## Phosphoproteome of human retinal pigment epithelial cells after 2 h of USP7 inhibition [1-404 of 2832]

Human retinal pigment epithelial cells treated with a USP7 inhibitor for 2 hours were compared with untreated cells. USP7 is a deubiquitinase; its inhibitors stabilise p53 but also cause p53-independent DNA damage. The study links this to reduced activity of the phosphatase PP2A and premature activation of mitotic kinases such as CDK1. Phosphopeptides were enriched on titanium dioxide after tandem-mass-tag labelling.

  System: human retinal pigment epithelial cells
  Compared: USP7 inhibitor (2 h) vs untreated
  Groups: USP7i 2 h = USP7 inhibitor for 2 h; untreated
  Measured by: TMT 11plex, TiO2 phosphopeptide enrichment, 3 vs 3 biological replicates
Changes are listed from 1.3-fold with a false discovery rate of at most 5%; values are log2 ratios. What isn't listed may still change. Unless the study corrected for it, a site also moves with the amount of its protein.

Of 11104 phosphorylation sites tested, 1716 were higher and 1116 lower in “USP7i 2 h” than in “untreated”.

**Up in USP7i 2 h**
  BCAR3 S164 [O75815]  +2.8
  HNRNPA0 S88 [Q13151]  +2.7
  CHAF1A S803 [Q13111]  +2.6
  CHAF1A S806 [Q13111]  +2.5
  HNRNPA0 S84 [Q13151]  +2.4
  PRDX2 S112 [P32119]  +2.4
  DENND5B T1078 [Q6ZUT9]  +2.4
  RWDD2B S275 [P57060]  +2.4
  TUBA1B/TUBA1A/TUBA3D/… S158 [P68363]  +2.2
  AKAP13 S2567 [Q12802]  +2.2
  TUBA1C S439 [Q9BQE3]  +2.2
  RASA3 S90 [Q14644]  +2.1
  TUBB/TUBB4B/TUBB4A/… S168 [P07437]  +2.1
  NUP153 S614 [P49790]  +2.1
  DENND5B S1079 [Q6ZUT9]  +2.1
  TOMM22 S15 [Q9NS69]  +2.1
  CDC5L S303 [Q99459]  +2.1
  FLNA S1055 [P21333]  +2.1
  NUP153 S619 [P49790]  +2.1
  SH3BP4 S251 [Q9P0V3]  +2.1
  BZW1 S210 [Q7L1Q6]  +2.1
  S100A13 S32 [Q99584]  +2.0
  TUBB T285 [P07437]  +2.0
  CCNB2 S392 [O95067]  +2.0
  SAE1 S185 [Q9UBE0]  +2.0
  TUBB/TUBB4B/TUBB4A/… T166 [P07437]  +2.0
  GATAD2B S338 [Q8WXI9]  +2.0
  RAD23B T155 [P54727]  +1.9
  TRIO S2459 [O75962]  +1.9
  RASA3 S282 [Q14644]  +1.9
  RPRD1A S109 [Q96P16]  +1.9
  FASN T827 and/or S831 [P49327]  +1.9
  SPAG9 T217 [O60271]  +1.9
  RANBP1 S60 [P43487]  +1.9
  CDKN2AIP S201 [Q9NXV6]  +1.9
  PRDX2/PRDX1 T142 [P32119]  +1.9
  SSRP1 S657 [Q08945]  +1.9
  PTDSS1 S11 [P48651]  +1.9
  VPS13A T1392 and/or T1393 and/or S1397 [Q96RL7]  +1.9
  SFPQ S496 [P23246]  +1.8
  AKAP12 S514 [Q02952]  +1.8
  EEF1A1P5/EEF1A1 S316 [Q5VTE0]  +1.8
  MADD S813 [Q8WXG6]  +1.8
  TUBB T290 [P07437]  +1.8
  RELB S573 [Q01201]  +1.8
  FLNC S2718 [Q14315]  +1.8
  TUBA1B/TUBA1A/TUBA3D/… Y161 [P68363]  +1.8
  CLSPN S808 [Q9HAW4]  +1.8
  PPP1R18 S368 [Q6NYC8]  +1.8
  PHKA1 S758 [P46020]  +1.8
  ITPRID2 S316 [P28290]  +1.7
  U2SURP S9 [O15042]  +1.7
  ANLN S792 [Q9NQW6]  +1.7
  ITPRID2 S318 [P28290]  +1.7
  PSMA1 S110 [P25786]  +1.7
  TUBA1B/TUBA1A S439 [P68363]  +1.7
  HMGA1 T21 [P17096]  +1.7
  MRC2 S1457 [Q9UBG0]  +1.7
  NPM1 S227 [P06748]  +1.7
  TDRD7 S319 [Q8NHU6]  +1.7
  TRIO S2455 [O75962]  +1.7
  ZW10 T438 [O43264]  +1.7
  JUND S90 [P17535]  +1.7
  PCBP1/PCBP2/PCBP3/… S27 [Q15365]  +1.7
  MAP4 S5 [P27816]  +1.7
  TUBB2B/TUBB2A/TUBB6 S172 [Q9BVA1]  +1.7
  NSUN2 S642 [Q08J23]  +1.7
  CASP6 S79 [P55212]  +1.6
  SND1 S645 [Q7KZF4]  +1.6
  CFL1 S24 [P23528]  +1.6
  TUBB/TUBB4B/TUBB4A/… S172 [P07437]  +1.6
  GAPDH S266 [P04406]  +1.6
  EEF1B2 S128 [P24534]  +1.6
  UBE2L6 S26 [O14933]  +1.6
  TUBA1B/TUBA1A/TUBA1C T82 [P68363]  +1.6
  RBM14 S256 [Q96PK6]  +1.6
  NDC80 S55 [O14777]  +1.6
  SERBP1 S74 [Q8NC51]  +1.6
  PLEKHM1 S432 [Q9Y4G2]  +1.6
  DNMBP S483 [Q6XZF7]  +1.6
  RSBN1L T342 [Q6PCB5]  +1.6
  DDX20 S268 [Q9UHI6]  +1.6
  CDV3 S30 [Q9UKY7]  +1.6
  TUBA1B/TUBA1A/TUBA1C T73 [P68363]  +1.6
  TBC1D2B T277 [Q9UPU7]  +1.6
  MATR3 S533 [P43243]  +1.6
  MAP7D1 T813 [Q3KQU3]  +1.5
  AKAP13 S2709 [Q12802]  +1.5
  ZCCHC8 S658 [Q6NZY4]  +1.5
  JUN S63 [P05412]  +1.5
  FHIP2A S617 [Q5W0V3]  +1.5
  HNRNPA3 S43 [P51991]  +1.5
  RTN4 S111 [Q9NQC3]  +1.5
  AHNAK S5099 [Q09666]  +1.5
  TBC1D5 S558 [Q92609]  +1.5
  EGFR T1078 [P00533]  +1.5
  ASAP1 T1048 [Q9ULH1]  +1.5
  VASP T284 [P50552]  +1.5
  ZDHHC5 S432 [Q9C0B5]  +1.5
  SLAIN2 S133 [Q9P270]  +1.5
  INF2 S129 [Q27J81]  +1.5
  KHSRP S193 [Q92945]  +1.5
  KLF2 T244 and/or S248 [Q9Y5W3]  +1.5
  EIF2S2 S105 [P20042]  +1.5
  PPP1R13L S183 [Q8WUF5]  +1.5
  TGS1 S445 [Q96RS0]  +1.4
  DSP S1127 [P15924]  +1.4
  COBLL1 S911 and/or S917 [Q53SF7]  +1.4
  KIF20B S206 [Q96Q89]  +1.4
  WAC T293 [Q9BTA9]  +1.4
  HSPB1 S15 [P04792]  +1.4
  RBM7 S155 [Q9Y580]  +1.4
  SLC13A5 S424 [Q86YT5]  +1.4
  TOMM34 S93 [Q15785]  +1.4
  ARHGEF40 T1517 [Q8TER5]  +1.4
  LMNA S652 [P02545]  +1.4
  EIF2S2 T111 [P20042]  +1.4
  EIF5 S10 [P55010]  +1.4
  TNS3 T632 [Q68CZ2]  +1.4
  ZNF43 S691 [P17038]  +1.4
  MARK3 S411 and/or S412 [P27448]  +1.4
  AHNAK S5110 [Q09666]  +1.4
  PLEKHA5 S55 [Q9HAU0]  +1.4
  AHNAK2 S589 [Q8IVF2]  +1.4
  KIAA1217 S1739 [Q5T5P2]  +1.4
  AHNAK S3426 [Q09666]  +1.4
  RHEB S130 [Q15382]  +1.4
  RABEPK T132 [Q7Z6M1]  +1.4
  MARCKS S118 [P29966]  +1.4
  DYNC1LI1 S516 [Q9Y6G9]  +1.4
  AHNAK T5794 [Q09666]  +1.4
  MARCKS T120 [P29966]  +1.4
  NELFE T91 [P18615]  +1.4
  TBCB T33 [Q99426]  +1.4
  MICALL1 S740 [Q8N3F8]  +1.4
  HMGA1/HMGA2 S64 [P17096]  +1.4
  EEF2K S500 [O00418]  +1.4
  SRSF6 S93 [Q13247]  +1.4
  ERC1 T1046 [Q8IUD2]  +1.4
  SUGT1 T265 [Q9Y2Z0]  +1.4
  FUS S340 [P35637]  +1.4
  ARHGEF2 S142 [Q92974]  +1.3
  AHNAK S5790 [Q09666]  +1.3
  SSR3 S105 [Q9UNL2]  +1.3
  FLNA S1533 [P21333]  +1.3
  SUPT16H S1026 [Q9Y5B9]  +1.3
  NUP153 S333 [P49790]  +1.3
  HADH S13 [Q16836]  +1.3
  DSTN S24 [P60981]  +1.3
  RGPD5/RGPD8/RGPD1/… T1177 [Q99666]  +1.3
  INF2 S574 [Q27J81]  +1.3
  CIAPIN1 S177 [Q6FI81]  +1.3
  MAST4 S1779 [O15021]  +1.3
  CENPF S834 [P49454]  +1.3
  SLC19A1 S499 [P41440]  +1.3
  H1-2 S36 [P16403]  +1.3
  RANBP2 T1513 [P49792]  +1.3
  AHNAK2 S1112 [Q8IVF2]  +1.3
  AK5 S503 [Q9Y6K8]  +1.3
  TNKS1BP1 S1073 [Q9C0C2]  +1.3
  ILF3 T592 [Q12906]  +1.3
  TUBA1B/TUBA1A/TUBA3D/… T109 [P68363]  +1.3
  SLC25A3 S33 [Q00325]  +1.3
  HCFC1 S1205 [P51610]  +1.3
  TP53BP2 S556 [Q13625]  +1.3
  MAP2K3/MAP2K6 Y214 [P46734]  +1.3
  NOP56 S537 [O00567]  +1.3
  MTDH S298 [Q86UE4]  +1.3
  PLEKHA5 S568 [Q9HAU0]  +1.3
  KPNA2 S490 [P52292]  +1.3
  ANXA2/ANXA2P2 S12 [P07355]  +1.3
  ARFGAP2 S211 [Q8N6H7]  +1.3
  GTF2I S784 [P78347]  +1.3
  PHAX S164 [Q9H814]  +1.3
  POLR1A T357 [O95602]  +1.3
  TANC1 S1503 [Q9C0D5]  +1.3
  STK26 S4 [Q9P289]  +1.3
  AHNAK T4766 [Q09666]  +1.2
  NAV1 S194 [Q8NEY1]  +1.2
  MAP1B T1932 [P46821]  +1.2
  PPP1R13L S187 [Q8WUF5]  +1.2
  MAP7D3 S229 [Q8IWC1]  +1.2
  SUPT16H S650 [Q9Y5B9]  +1.2
  LUZP1 S745 [Q86V48]  +1.2
  REPS1 S272 [Q96D71]  +1.2
  GPRC5C S344 [Q9NQ84]  +1.2
  LMO7 S1491 [Q8WWI1]  +1.2
  KIFAP3 S60 [Q92845]  +1.2
  AHNAK S212 [Q09666]  +1.2
  SACS S1779 [Q9NZJ4]  +1.2
  WDR74 S361 [Q6RFH5]  +1.2
  SHB S286 and/or S289 [Q15464]  +1.2
  PCBP2 S189 [Q15366]  +1.2
  SRSF4 S78 [Q08170]  +1.2
  AK5 S181 [Q9Y6K8]  +1.2
  BAG3 S268 [O95817]  +1.2
  MMACHC S279 [Q9Y4U1]  +1.2
  NOB1 S325 [Q9ULX3]  +1.2
  HSPB1 S176 [P04792]  +1.2
  NELFA S363 [Q9H3P2]  +1.2
  AMOTL2 S166 [Q9Y2J4]  +1.2
  IFIT5 S195 [Q13325]  +1.2

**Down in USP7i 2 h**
  GYS1 S698 [P13807]  -3.7
  SMARCA4 T1384 [P51532]  -3.5
  GIGYF2 S650 [Q6Y7W6]  -2.8
  RANBP2 S2263 [P49792]  -2.6
  ANKRD17 S156 [O75179]  -2.3
  SLC4A7/SLC4A10 S233 [Q9Y6M7]  -2.3
  NSD2 S56 [O96028]  -2.2
  SMARCA4 S1382 [P51532]  -2.2
  RSF1 S397 [Q96T23]  -2.2
  MSN S407 [P26038]  -2.2
  TP53BP1 S518 [Q12888]  -2.2
  DST S2551 [Q03001]  -2.1
  SPEN S1425 [Q96T58]  -2.1
  DCTN2 S70 [Q13561]  -2.0
  CAST S366 [P20810]  -2.0
  COPS8 S175 [Q99627]  -2.0
  MTFR1L S238 [Q9H019]  -1.9
  TMPO S385 [P42167]  -1.9
  NOLC1 S643 [Q14978]  -1.9
  ACACA S80 [Q13085]  -1.8
  ANLN S518 [Q9NQW6]  -1.8
  NCL S591 [P19338]  -1.8
  ARFGEF2 S1528 [Q9Y6D5]  -1.8
  NAV1 S763 [Q8NEY1]  -1.8
  HNRNPA2B1 S212 [P22626]  -1.7
  PARP4 S1507 [Q9UKK3]  -1.7
  TPD52L2 S96 [O43399]  -1.7
  ALYREF S94 [Q86V81]  -1.6
  CTTN S261 [Q14247]  -1.6
  SRSF11 S456 [Q05519]  -1.6
  NCAPD3 S1384 [P42695]  -1.6
  LUZP1 S57 [Q86V48]  -1.6
  PTDSS1 S454 [P48651]  -1.6
  DARS2 T219 [Q6PI48]  -1.6
  RRBP1 T1046 [Q9P2E9]  -1.5
  HUWE1 S3373 [Q7Z6Z7]  -1.5
  RPTOR S722 [Q8N122]  -1.5
  SRRM2 S783 [Q9UQ35]  -1.5
  SRRM2 S876 [Q9UQ35]  -1.5
  HSF1 S314 [Q00613]  -1.5
  GRAMD1A S267 [Q96CP6]  -1.4
  NPM1 S139 [P06748]  -1.4
  SLC4A7 S242 [Q9Y6M7]  -1.4
  APBB2 S334 [Q92870]  -1.4
  BABAM1 S66 [Q9NWV8]  -1.4
  SKP1 T131 [P63208]  -1.4
  RGPD5/RGPD8/RGPD1/… T1482 and/or S1486 [Q99666]  -1.4
  TGFB1I1 S166 [O43294]  -1.4
  RIF1 S1688 [Q5UIP0]  -1.4
  SLC35C2 S335 [Q9NQQ7]  -1.4
  RBM14 S620 [Q96PK6]  -1.4
  SYAP1 S273 [Q96A49]  -1.4
  ARHGAP11A S787 [Q6P4F7]  -1.4
  COIL T122 [P38432]  -1.4
  USP8 T577 [P40818]  -1.3
  SRSF9 S216 [Q13242]  -1.3
  RBBP6 S1179 [Q7Z6E9]  -1.3
  ATRX S677 [P46100]  -1.3
  MAP4K4 S805 [O95819]  -1.3
  ARAF S269 [P10398]  -1.3
  AGFG1 S181 [P52594]  -1.3
  FUS Y232 [P35637]  -1.3
  MED14 S986 [O60244]  -1.3
  CDC42EP3 S144 [Q9UKI2]  -1.3
  MAP1A S1069 [P78559]  -1.3
  AHNAK S501 [Q09666]  -1.3
  CHD4 S1535 [Q14839]  -1.3
  BAZ1B S349 [Q9UIG0]  -1.3
  SERBP1 S197 [Q8NC51]  -1.3
  STX12 S139 [Q86Y82]  -1.3
  TRIM33 S1119 [Q9UPN9]  -1.3
  NAA10 S186 [P41227]  -1.3
  PXN S272 [P49023]  -1.2
  U2SURP T919 [O15042]  -1.2
  NPM1 S4 [P06748]  -1.2
  CEP89 S580 [Q96ST8]  -1.2
  RBL1 S650 [P28749]  -1.2
  BAZ1B S345 [Q9UIG0]  -1.2
  AHNAK S508 [Q09666]  -1.2
  GATAD2B T5 [Q8WXI9]  -1.2
  PPP1R18 S530 [Q6NYC8]  -1.2
  GPAT3 S68 [Q53EU6]  -1.2
  ZC3H18 S532 [Q86VM9]  -1.2
  TK1 S13 [P04183]  -1.2
  ZMYND8 S475 [Q9ULU4]  -1.2
  NUP205 T1944 [Q92621]  -1.2
  ZFP91 S103 [Q96JP5]  -1.2
  MECP2 S216 [P51608]  -1.2
  SP100 S171 [P23497]  -1.2
  RBM15 S724 [Q96T37]  -1.1
  PPP1R12A T443 [O14974]  -1.1
  SEC61B S38 [P60468]  -1.1
  ZFP91 S101 [Q96JP5]  -1.1
  RABGGTB T3 [P53611]  -1.1
  HDAC1 S421 and/or S423 [Q13547]  -1.1
  MKI67 S827 [P46013]  -1.1
  ADAM19 T769 [Q9H013]  -1.1
  PRR12 S915 [Q9ULL5]  -1.1
  LNPEP S80 [Q9UIQ6]  -1.1
  RPS6 S244 [P62753]  -1.1
  SH3BP4 S296 [Q9P0V3]  -1.1
  KAT7 S57 [O95251]  -1.1
  NOP58 S514 [Q9Y2X3]  -1.1
  GPATCH8 S1081 [Q9UKJ3]  -1.1
  IRS2 S608 [Q9Y4H2]  -1.1
  SRRM2 S2121 [Q9UQ35]  -1.1
  SVIL S961 [O95425]  -1.1
  TP53BP1 S771 [Q12888]  -1.1
  GPRIN1 S704 [Q7Z2K8]  -1.1
  TMEM11 S17 [P17152]  -1.1
  BCLAF1 S757 [Q9NYF8]  -1.1
  SCAF11 S902 [Q99590]  -1.1
  CCNL1 T325 [Q9UK58]  -1.1
  LRRFIP1 S16 [Q32MZ4]  -1.1
  KMT2A S1059 [Q03164]  -1.1
  TCOF1 S906 [Q13428]  -1.1
  SPRY2 S139 [O43597]  -1.1
  DOCK7 S896 [Q96N67]  -1.1
  MIA3 S1906 [Q5JRA6]  -1.1
  CARMIL1 S1150 [Q5VZK9]  -1.1
  HDAC1 S409 [Q13547]  -1.1
  PTDSS2 S16 [Q9BVG9]  -1.1
  SH3PXD2A S421 [Q5TCZ1]  -1.0
  RRBP1 S135 [Q9P2E9]  -1.0
  NOP58 S502 [Q9Y2X3]  -1.0
  UBE2J1 S251 [Q9Y385]  -1.0
  MKI67 S2828 [P46013]  -1.0
  ERCC6L S820 [Q2NKX8]  -1.0
  SASH1 S813 [O94885]  -1.0
  CAST S440 [P20810]  -1.0
  CHAF1A T770 [Q13111]  -1.0
  SND1 S909 [Q7KZF4]  -1.0
  NSD2 S437 [O96028]  -1.0
  HNRNPA2B1 S318 [P22626]  -1.0
  TOX2 S312 [Q96NM4]  -1.0
  R3HDM2 S315 [Q9Y2K5]  -1.0
  AJUBA S263 [Q96IF1]  -1.0
  RPS6 S246 [P62753]  -1.0
  PBRM1 S498 [Q86U86]  -1.0
  SAFB S604 [Q15424]  -1.0
  BLTP3B S953 [A0JNW5]  -1.0
  UBE2O S115 [Q9C0C9]  -1.0
  DAP S2 [P51397]  -1.0
  SOWAHC S226 [Q53LP3]  -1.0
  SF3B1 S129 [O75533]  -1.0
  HIPK2/HIPK1 Y361 [Q9H2X6]  -1.0
  RPS6 T241 [P62753]  -1.0
  SNX17 S437 [Q15036]  -1.0
  RBM15 S109 [Q96T37]  -1.0
  TP53BP1 S500 [Q12888]  -1.0
  RPS6 S247 [P62753]  -1.0
  CLASRP S547 [Q8N2M8]  -1.0
  INTS12 S378 [Q96CB8]  -1.0
  SLC6A15 S687 [Q9H2J7]  -1.0
  PTPN2 S304 [P17706]  -1.0
  LEMD2 T147 [Q8NC56]  -1.0
  TRIP12 S1036 [Q14669]  -1.0
  SON T1555 [P18583]  -1.0
  PIKFYVE S1754 [Q9Y2I7]  -1.0
  CLASP2 S499 and/or S503 and/or S507 [O75122]  -1.0
  ATAD2 S342 [Q6PL18]  -1.0
  SRRM2 S1478 [Q9UQ35]  -1.0
  ARX Y5 and/or S11 [Q96QS3]  -1.0
  MARCKS S27 [P29966]  -1.0
  CCDC88A S1653 [Q3V6T2]  -1.0
  YLPM1 Y1312 [P49750]  -1.0
  AHNAK T545 [Q09666]  -1.0
  DNAJC8 S35 [O75937]  -1.0
  MTSS2 S612 [Q765P7]  -1.0
  RBM25 S677 [P49756]  -1.0
  ANKS1A S647 [Q92625]  -1.0
  MTFR1L S103 [Q9H019]  -1.0
  ACIN1 S240 [Q9UKV3]  -1.0
  ZNF638 S1401 [Q14966]  -0.9
  MAP1A S986 [P78559]  -0.9
  STX12 S142 [Q86Y82]  -0.9
  AKAP12 S645 [Q02952]  -0.9
  TPR S1185 [P12270]  -0.9
  MXRA8 S377 [Q9BRK3]  -0.9
  WASHC2A/WASHC2C S356 [Q641Q2]  -0.9
  SRRM2 S1424 [Q9UQ35]  -0.9
  ATF7IP S113 [Q6VMQ6]  -0.9
  AHNAK S511 [Q09666]  -0.9
  RSL1D1 S427 [O76021]  -0.9
  TOP2B S1461 [Q02880]  -0.9
  HDAC2 S422 [Q92769]  -0.9
  RPS6 S242 [P62753]  -0.9
  CCNE2 S21 [O96020]  -0.9
  TREX1 S167 [Q9NSU2]  -0.9
  SRRM2 S954 [Q9UQ35]  -0.9
  CAST S243 [P20810]  -0.9
  HJURP S412 [Q8NCD3]  -0.9
  TAOK1 S421 [Q7L7X3]  -0.9
  ZBTB38 S130 [Q8NAP3]  -0.9
  RIN1 T336 [Q13671]  -0.9
  SRSF9 S211 [Q13242]  -0.9
  DST S2553 [Q03001]  -0.9
  STK10 S438 [O94804]  -0.9
  CLINT1 S232 [Q14677]  -0.9
  NPM1 S10 [P06748]  -0.9
  ATF7IP S474 [Q6VMQ6]  -0.9
  SEPTIN9 S85 [Q9UHD8]  -0.9

Among the sites that rise are cyclin B2 S392, two adjacent sites on CHAF1A (S803, S806), NUP153 S614 and S619, and several tubulin alpha and beta sites, which fits a shift toward mitotic-type phosphorylation. The largest drops are at glycogen synthase GYS1 S698 and SMARCA4 T1384. Site signals are not corrected for the amount of each parent protein.